Daphnia magna APZ42_014474 40S ribosomal protein S29

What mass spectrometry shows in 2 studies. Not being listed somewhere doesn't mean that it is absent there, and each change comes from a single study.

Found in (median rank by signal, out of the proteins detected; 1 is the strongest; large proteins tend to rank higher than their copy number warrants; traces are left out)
  gut — #290 of 5000 (1 study)
  whole body — #410 of 4400 (1 study)
  whole organism — #530 of 2300 (1 study)